## Streptococcus pneumoniae BHN100 in stationary phase: nasal metal ion concentrations versus standard defined medium

The serotype 19F carriage isolate BHN100 was grown into stationary phase in a standard chemically defined medium or in one whose metal ion concentrations match human nasal fluid. In the nasal-metal medium, manganese and cobalt are set at the detection limit of the nasal measurements. Metal availability controls the transporters bacteria use to scavenge manganese, zinc and iron.

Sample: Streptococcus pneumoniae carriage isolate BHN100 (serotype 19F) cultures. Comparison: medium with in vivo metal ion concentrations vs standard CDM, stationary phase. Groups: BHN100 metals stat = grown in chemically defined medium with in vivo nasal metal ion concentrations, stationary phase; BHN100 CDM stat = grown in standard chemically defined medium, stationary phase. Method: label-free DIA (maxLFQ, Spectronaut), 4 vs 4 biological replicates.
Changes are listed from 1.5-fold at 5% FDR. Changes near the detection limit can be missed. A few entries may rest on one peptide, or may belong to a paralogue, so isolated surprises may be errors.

Of 1506 proteins tested, 27 were higher and 28 lower in “BHN100 metals stat” than in “BHN100 CDM stat”.

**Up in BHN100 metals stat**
BHN100_02060 Phosphate-binding protein PstS 2 [43×]
BHN418_01038 hypothetical protein [27×]
BHN100_02062 hypothetical protein [21×]
BHN100_02064 Phosphate-specific transport system accessory protein PhoU [15×]
BHN100_00279 hypothetical protein [8.4×]
BHN100_02063 Phosphate import ATP-binding protein PstB 3 [7.1×]
BHN100_00372 Manganese import ATP-binding protein ScaC [6×]
BHN100_00978 hypothetical protein [5.5×]
BHN100_00976 hypothetical protein [5.3×]
BHN100_00059 putative HTH-type transcriptional regulator [4.7×]
BHN100_00977 putative ABC transporter ATP-binding protein [4.7×]
BHN100_00374 Manganese ABC transporter substrate-binding lipoprotein [3.8×]
BHN100_00058 hypothetical protein [3.5×]
BHN100_01808 hypothetical protein [2.6×]
BHN100_00125 PTS system sorbose-specific EIIC component [2.4×]
BHN100_00975 Sensory transduction protein regX3 [2.2×]
BHN100_00972 Ferredoxin--NAD(P)(+) reductase (naphthalene dioxygenase/salicylate 5-hydroxylase ferredoxin-specific) [2.2×]
BHN100_00987 5-methyltetrahydropteroyltriglutamate--homocysteine methyltransferase [2.1×]
BHN100_00175 Chromate reductase [2×]
BHN100_01935 Catechol-2,3-dioxygenase [2×]
BHN100_01446 D-methionine-binding lipoprotein MetQ [1.7×]
BHN100_01492 50S ribosomal protein L22 [1.7×]
BHN100_02087 Cyclic-di-AMP phosphodiesterase GdpP [1.6×]
BHN100_01277 hypothetical protein [1.6×]
BHN100_00535 Ribose-phosphate pyrophosphokinase [1.6×]
BHN100_01744 Oligopeptide-binding protein SarA [1.5×]
BHN100_00126 PTS system mannose-specific EIID component [1.5×]

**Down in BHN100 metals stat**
BHN100_00942 6-phospho-beta-glucosidase GmuD [4.4×]
BHN100_00940 PTS system cellobiose-specific EIIB component [3.1×]
BHN100_00812 Petrobactin import ATP-binding protein YclP [2.9×]
BHN100_00811 Petrobactin-binding protein YclQ [2.9×]
BHN100_00704 hypothetical protein [2.7×]
BHN100_00035 hypothetical protein [2.6×]
BHN100_00565 High-affinity zinc uptake system binding-protein ZnuA [2.4×]
BHN100_00448 Phosphate import ATP-binding protein PstB 3 [2.4×]
BHN100_01999 Serine--tRNA ligase [2.3×]
BHN100_00449 Phosphate import ATP-binding protein PstB 3 [2.3×]
BHN100_00451 Phosphate transport system permease protein PstC [2.2×]
BHN100_00422 Regulatory protein MsrR [2.1×]
BHN100_01675 DegV domain-containing protein [2×]
BHN100_01894 Macrolide export ATP-binding/permease protein MacB [1.9×]
BHN100_00238 Formate acetyltransferase [1.7×]
BHN100_01508 Adenylate kinase [1.7×]
BHN100_01813 Glucose-1-phosphate adenylyltransferase [1.6×]
BHN100_01402 Methionyl-tRNA formyltransferase [1.6×]
BHN100_02039 dTDP-4-dehydrorhamnose reductase [1.6×]
BHN100_02054 hypothetical protein [1.6×]
BHN100_00712 Pyridoxal 5'-phosphate synthase subunit PdxS [1.6×]
BHN100_01815 NADP-dependent glyceraldehyde-3-phosphate dehydrogenase [1.6×]
BHN100_01385 Multidrug efflux system ATP-binding protein [1.6×]
BHN100_01267 Putative universal stress protein [1.6×]
BHN100_01367 Phospho-2-dehydro-3-deoxyheptonate aldolase, Tyr-sensitive [1.6×]
BHN100_01105 Chromosomal replication initiator protein DnaA [1.5×]
BHN100_01764 hypothetical protein [1.5×]
BHN100_01471 Aminopeptidase YpdF [1.5×]

One phosphate transport cluster (PstS 2, PstB 3, PhoU) rises strongly, while proteins encoded by a separate Pst cluster fall, so the two phosphate systems respond differently. The manganese importer components are raised. The zinc-binding protein ZnuA and the petrobactin uptake proteins YclP and YclQ are lower.